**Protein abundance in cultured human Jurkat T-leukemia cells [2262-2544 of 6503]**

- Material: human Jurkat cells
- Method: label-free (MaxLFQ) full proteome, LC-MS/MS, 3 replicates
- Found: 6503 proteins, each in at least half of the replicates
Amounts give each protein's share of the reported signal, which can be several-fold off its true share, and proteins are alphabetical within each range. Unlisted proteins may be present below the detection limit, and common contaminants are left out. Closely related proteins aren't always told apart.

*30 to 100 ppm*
- Isobutyryl-CoA dehydrogenase, mitochondrial (ACAD8)
- Arf-GAP with coiled-coil, ANK repeat and PH domain-containing protein 2 (ACAP2)
- Protein argonaute-2 (AGO2)
- RAC-beta serine/threonine-protein kinase (AKT2)
- Aldehyde dehydrogenase family 3 member A2 (ALDH3A2)
- AMP deaminase 2 (AMPD2)
- Serine/threonine-protein phosphatase 6 regulatory ankyrin repeat subunit B (ANKRD44)
- AP-2 complex subunit alpha-2 (AP2A2)
- ADP-ribosylation factor 6 (ARF6)
- ADP-ribosylation factor GTPase-activating protein 1 (ARFGAP1)
- Arfaptin-1 (ARFIP1)
- AT-rich interactive domain-containing protein 4B (ARID4B)
- Armadillo repeat-containing protein 8 (ARMC8)
- cAMP-regulated phosphoprotein 19 (ARPP19)
- Outer mitochondrial transmembrane helix translocase (ATAD1)
- V-type proton ATPase subunit D (ATP6V1D)
- Aurora kinase B (AURKB)
- BRISC and BRCA1-A complex member 1 (BABAM1)
- Breakpoint cluster region protein (BCR)
- Flavin reductase (NADPH) (BLVRB)
- Vesicle transport protein SEC20 (BNIP1)
- Bromodomain-containing protein 7 (BRD7)
- BRO1 domain-containing protein BROX (BROX)
- TATA-binding protein-associated factor 172 (BTAF1)
- Mitotic checkpoint serine/threonine-protein kinase BUB1 beta (BUB1B)
- Protein BUD31 homolog (BUD31)
- Protein C10 (C12orf57)
- Caspase-2 (CASP2)
- Cell division control protein 45 homolog (CDC45)
- CUGBP Elav-like family member 1 (CELF1)
- Centrosomal protein of 131 kDa (CEP131)
- Centrosomal protein of 170 kDa (CEP170)
- Centrosomal protein of 97 kDa (CEP97)
- Ceramide transfer protein (CERT1)
- Craniofacial development protein 1 (CFDP1)
- Charged multivesicular body protein 7 (CHMP7)
- Probable cytosolic iron-sulfur protein assembly protein CIAO1 (CIAO1)
- CAP-Gly domain-containing linker protein 1 (CLIP1)
- Cap-specific mRNA (nucleoside-2'-O-)-methyltransferase 1 (CMTR1)
- CCR4-NOT transcription complex subunit 10 (CNOT10)
- CCR4-NOT transcription complex subunit 3 (CNOT3)
- CCR4-NOT transcription complex subunit 7 (CNOT7)
- Cytochrome c oxidase assembly factor 4 homolog, mitochondrial (COA4)
- Cytochrome c oxidase assembly factor 6 homolog (COA6)
- Cytochrome c oxidase assembly factor 7 (COA7)
- Conserved oligomeric Golgi complex subunit 5 (COG5)
- Coilin (COIL)
- Procollagen galactosyltransferase 1 (COLGALT1)
- COMM domain-containing protein 3 (COMMD3)
- Heme A synthase COX15 (COX15)
- Beta/gamma crystallin domain-containing protein 1 (CRYBG1)
- Cytochrome b-245 chaperone 1 (CYBC1)
- Aspartate--tRNA ligase, mitochondrial (DARS2)
- Dynactin subunit 4 (DCTN4)
- Pre-mRNA-splicing factor ATP-dependent RNA helicase PRP16 (DHX38)
- Dihydrolipoyllysine-residue succinyltransferase component of 2-oxoglutarate dehydrogenase complex, mitochondrial (DLST)
- DnaJ homolog subfamily C member 3 (DNAJC3)
- 5-hydroxymethyl-dUMP N-hydrolase (DNPH1)
- Dedicator of cytokinesis protein 10 (DOCK10)
- Dipeptidyl peptidase 2 (DPP7)
- Cytoplasmic dynein 2 heavy chain 1 (DYNC2H1)
- Dynein light chain Tctex-type 1 (DYNLT1)
- Dual specificity tyrosine-phosphorylation-regulated kinase 1A (DYRK1A)
- Polycomb protein EED (EED)
- Interferon-induced, double-stranded RNA-activated protein kinase (EIF2AK2)
- Translation initiation factor eIF2B subunit epsilon (EIF2B5)
- Eukaryotic translation initiation factor 2D (EIF2D)
- EARP and GARP complex-interacting protein 1 (EIPR1)
- ER membrane protein complex subunit 8 (EMC8)
- Echinoderm microtubule-associated protein-like 4 (EML4)
- Erlin-2 (ERLIN2)
- Electron transfer flavoprotein-ubiquinone oxidoreductase, mitochondrial (ETFDH)
- Protein C-ets-1 (ETS1)
- Exocyst complex component 2 (EXOC2)
- Exocyst complex component 7 (EXOC7)
- Exocyst complex component 8 (EXOC8)
- Exosome complex component RRP40 (EXOSC3)
- Histone-lysine N-methyltransferase EZH2 (EZH2)
- Fatty acyl-CoA reductase 1 (FAR1)
- Fragile X messenger ribonucleoprotein 1 (FMR1)
- Focadhesin (FOCAD)
- Forkhead box protein K1 (FOXK1)
- FUN14 domain-containing protein 2 (FUNDC2)
- N-acetylgalactosamine kinase (GALK2)
- GRIP and coiled-coil domain-containing protein 2 (GCC2)
- Golgi-associated plant pathogenesis-related protein 1 (GLIPR2)
- Nucleolar GTP-binding protein 2 (GNL2)
- N-acetylglucosamine-6-sulfatase (GNS)
- Golgin subfamily A member 2 (GOLGA2)
- Golgin subfamily A member 4 (GOLGA4)
- GRB2-related adapter protein 2 (GRAP2)
- Transcription initiation factor IIA subunit 2 (GTF2A2)
- Transcription initiation factor IIE subunit beta (GTF2E2)
- Histone H1.0 (H1-0)
- GDH/6PGL endoplasmic bifunctional protein (H6PD)
- HAUS augmin-like complex subunit 4 (HAUS4)
- E3 ubiquitin-protein ligase HECTD1 (HECTD1)
- E3 ISG15--protein ligase HERC5 (HERC5)
- High mobility group nucleosome-binding domain-containing protein 4 (HMGN4)
- Heat shock factor-binding protein 1 (HSBP1)
- Putative heat shock protein HSP 90-beta 4 (HSP90AB4P)
- Immunoglobulin-binding protein 1 (IGBP1)
- Inosine-5'-monophosphate dehydrogenase 1 (IMPDH1)
- Importin-8 (IPO8)
- Iron-responsive element-binding protein 2 (IREB2)
- Interferon regulatory factor 2-binding protein 1 (IRF2BP1)
- Integrin beta-1 (ITGB1)
- Tyrosine-protein kinase ITK/TSK (ITK)
- Protein jagunal homolog 1 (JAGN1)
- Histone acetyltransferase KAT7 (KAT7)
- Histone acetyltransferase KAT8 (KAT8)
- Small kinetochore-associated protein (KNSTRN)
- Serine beta-lactamase-like protein LACTB, mitochondrial (LACTB)
- Lysosome-associated membrane glycoprotein 2 (LAMP2)
- Ragulator complex protein LAMTOR1 (LAMTOR1)
- Ragulator complex protein LAMTOR2 (LAMTOR2)
- RNA polymerase-associated protein LEO1 (LEO1)
- Protein LSM14 homolog B (LSM14B)
- U6 snRNA-associated Sm-like protein LSm7 (LSM7)
- Protein LTV1 homolog (LTV1)
- Putative RNA-binding protein Luc7-like 2 (LUC7L2)
- Acyl-protein thioesterase 1 (LYPLA1)
- Mitotic spindle assembly checkpoint protein MAD1 (MAD1L1)
- m-AAA protease-interacting protein 1, mitochondrial (MAIP1)
- MAP7 domain-containing protein 1 (MAP7D1)
- MAP kinase-activated protein kinase 2 (MAPKAPK2)
- Methyl-CpG-binding domain protein 3 (MBD3)
- Mini-chromosome maintenance complex-binding protein (MCMBP)
- Mediator of RNA polymerase II transcription subunit 23 (MED23)
- 7SK snRNA methylphosphate capping enzyme (MEPCE)
- [F-actin]-monooxygenase MICAL1 (MICAL1)
- Mitochondrial intermediate peptidase (MIPEP)
- MMS19 nucleotide excision repair protein homolog (MMS19)
- Mannose-6-phosphate isomerase (MPI)
- Large ribosomal subunit protein uL3m (MRPL3)
- Large ribosomal subunit protein mL37 (MRPL37)
- Large ribosomal subunit protein mL39 (MRPL39)
- Large ribosomal subunit protein mL44 (MRPL44)
- Small ribosomal subunit protein uS10m (MRPS10)
- Small ribosomal subunit protein uS15m (MRPS15)
- Small ribosomal subunit protein uS2m (MRPS2)
- Small ribosomal subunit protein mS23 (MRPS23)
- Small ribosomal subunit protein mS26 (MRPS26)
- Small ribosomal subunit protein mS31 (MRPS31)
- Small ribosomal subunit protein uS7m (MRPS7)
- Myotubularin-related protein 12 (MTMR12)
- Myosin-14 (MYH14)
- N-acetylneuraminate-9-phosphate synthase (NANS)
- Gamma-soluble NSF attachment protein (NAPG)
- NAD(P)H-hydrate epimerase (NAXE)
- Condensin-2 complex subunit D3 (NCAPD3)
- Condensin-2 complex subunit G2 (NCAPG2)
- Nuclear receptor corepressor 2 (NCOR2)
- Nucleoporin NDC1 (NDC1)
- NADH dehydrogenase [ubiquinone] 1 alpha subcomplex subunit 7 (NDUFA7)
- NADH dehydrogenase [ubiquinone] 1 alpha subcomplex subunit 9, mitochondrial (NDUFA9)
- Adaptin ear-binding coat-associated protein 2 (NECAP2)
- Protein NEDD1 (NEDD1)
- Ubiquitin-like protein NEDD8 (NEDD8)
- Neuroguidin (NGDN)
- Deaminated glutathione amidase (NIT1)
- NLR family CARD domain-containing protein 3 (NLRC3)
- Nucleolar protein 10 (NOL10)
- U3 small nucleolar RNA-associated protein NOL7 (NOL7)
- Nucleolar protein 8 (NOL8)
- Nucleolar MIF4G domain-containing protein 1 (NOM1)
- Nucleolar protein 16 (NOP16)
- Nitric oxide synthase-interacting protein (NOSIP)
- 28S rRNA (cytosine-C(5))-methyltransferase (NSUN5)
- NudC domain-containing protein 3 (NUDCD3)
- Kinetochore protein Nuf2 (NUF2)
- Nucleoporin Nup37 (NUP37)
- Nucleoporin Nup43 (NUP43)
- 2'-5'-oligoadenylate synthase 2 (OAS2)
- Origin recognition complex subunit 3 (ORC3)
- Oxysterol-binding protein-related protein 9 (OSBPL9)
- Deubiquitinase OTUD6B (OTUD6B)
- Platelet-activating factor acetylhydrolase IB subunit alpha2 (PAFAH1B2)
- Polyadenylate-binding protein-interacting protein 1 (PAIP1)
- Serine/threonine-protein kinase PAK 1 (PAK1)
- Pterin-4-alpha-carbinolamine dehydratase (PCBD1)
- Phosphoenolpyruvate carboxykinase [GTP], mitochondrial (PCK2)
- Pyruvate dehydrogenase protein X component, mitochondrial (PDHX)
- Astrocytic phosphoprotein PEA-15 (PEA15)
- Peflin (PEF1)
- Peroxisomal membrane protein 11B (PEX11B)
- Peroxisomal biogenesis factor 19 (PEX19)
- Phosphoinositide 3-kinase regulatory subunit 4 (PIK3R4)
- Putative phospholipase B-like 2 (PLBD2)
- Plastin-1 (PLS1)
- DNA polymerase epsilon subunit 3 (POLE3)
- DNA-directed RNA polymerase II subunit RPB7 (POLR2G)
- DNA-directed RNA polymerase III subunit RPC1 (POLR3A)
- Ribonucleases P/MRP protein subunit POP1 (POP1)
- Peptidyl-prolyl cis-trans isomerase-like 4 (PPIL4)
- Protein phosphatase 1F (PPM1F)
- Nuclear inhibitor of protein phosphatase 1 (PPP1R8)
- Calcineurin subunit B type 1 (PPP3R1)
- Serine/threonine-protein phosphatase 4 catalytic subunit (PPP4C)
- DNA primase large subunit (PRIM2)
- Protein kinase C beta type (PRKCB)
- Protein PRRC2A (PRRC2A)
- PSME3-interacting protein (PSME3IP1)
- Proteasome inhibitor PI31 subunit (PSMF1)
- Parathymosin (PTMS)
- Transcriptional activator protein Pur-alpha (PURA)
- Nicotinate-nucleotide pyrophosphorylase [carboxylating] (QPRT)
- Ras-related protein Rab-5A (RAB5A)
- Rab GTPase-binding effector protein 1 (RABEP1)
- RNA-binding protein 27 (RBM27)
- Proto-oncogene c-Rel (REL)
- Transcription factor p65 (RELA)
- Rho-related GTP-binding protein RhoC (RHOC)
- Regulator of microtubule dynamics protein 1 (RMDN1)
- RING finger protein 214 (RNF214)
- Regulation of nuclear pre-mRNA domain-containing protein 1A (RPRD1A)
- Regulation of nuclear pre-mRNA domain-containing protein 2 (RPRD2)
- Ribosomal protein S6 kinase alpha-3 (RPS6KA3)
- Replication termination factor 2 (RTF2)
- Rotatin (RTTN)
- SAP30-binding protein (SAP30BP)
- Stearoyl-CoA desaturase (SCD)
- Protein SCO1 homolog, mitochondrial (SCO1)
- Retinoid-inducible serine carboxypeptidase (SCPEP1)
- SCY1-like protein 2 (SCYL2)
- Syntenin-1 (SDCBP)
- Splicing regulator SDE2 (SDE2)
- Protein transport protein Sec24B (SEC24B)
- Translocation protein SEC62 (SEC62)
- Selenoprotein H (SELENOH)
- Shootin-1 (SHTN1)
- SLC35A4 upstream open reading frame protein (SLC35A4)
- Kanadaptin (SLC4A1AP)
- Mothers against decapentaplegic homolog 2 (SMAD2)
- SWI/SNF-related matrix-associated actin-dependent regulator of chromatin subfamily B member 1 (SMARCB1)
- Synaptosomal-associated protein 23 (SNAP23)
- Sterol O-acyltransferase 1 (SOAT1)
- Sperm-associated antigen 7 (SPAG7)
- Kinetochore protein Spc25 (SPC25)
- Splicing regulatory glutamine/lysine-rich protein 1 (SREK1)
- Signal recognition particle 19 kDa protein (SRP19)
- SRSF protein kinase 2 (SRPK2)
- Striatin (STRN)
- Syntaxin-17 (STX17)
- Syntaxin-18 (STX18)
- SURP and G-patch domain-containing protein 2 (SUGP2)
- Translational activator of cytochrome c oxidase 1 (TACO1)
- Serine/threonine-protein kinase TAO3 (TAOK3)
- Deoxyribonuclease TATDN1 (TATDN1)
- Telomere length regulation protein TEL2 homolog (TELO2)
- Tuftelin-interacting protein 11 (TFIP11)
- Triokinase/FMN cyclase (TKFC)
- Transmembrane 9 superfamily member 2 (TM9SF2)
- Toll-interacting protein (TOLLIP)
- Transformer-2 protein homolog alpha (TRA2A)
- T cell receptor beta constant 1 (TRBC1/TRB/TRBC2)
- Thyroid receptor-interacting protein 11 (TRIP11)
- tRNA (guanine(37)-N(1))-methyltransferase (TRMT5)
- Pseudouridylate synthase TRUB1 (TRUB1)
- Tetratricopeptide repeat protein 33 (TTC33)
- Ubiquitin-protein ligase E3C (UBE3C)
- Ubiquitin conjugation factor E4 A (UBE4A)
- Ubiquitin-like protein 4A (UBL4A)
- UBX domain-containing protein 4 (UBXN4)
- Ubiquitin recognition factor in ER-associated degradation protein 1 (UFD1)
- Unhealthy ribosome biogenesis protein 2 homolog (URB2)
- Uroporphyrinogen decarboxylase (UROD)
- Ubiquitin carboxyl-terminal hydrolase 36 (USP36)
- Ubiquitin carboxyl-terminal hydrolase 48 (USP48)
- Vesicle-associated membrane protein 7 (VAMP7)
- Vesicle-associated membrane protein-associated protein B/C (VAPB)
- Valine--tRNA ligase, mitochondrial (VARS2)
- Intermembrane lipid transfer protein VPS13A (VPS13A)
- Vacuolar protein-sorting-associated protein 36 (VPS36)
- von Willebrand factor A domain-containing protein 8 (VWA8)
- WASH complex subunit 4 (WASHC4)
- WD repeat-containing protein 46 (WDR46)
- DNA repair protein XRCC4 (XRCC4)
- 3'-5' RNA helicase YTHDC2 (YTHDC2)
- Zinc finger CCHC domain-containing protein 8 (ZCCHC8)
- E3 ubiquitin-protein ligase ZFP91 (ZFP91)
- CAAX prenyl protease 1 homolog (ZMPSTE24)
- Zinc finger MYM-type protein 2 (ZMYM2)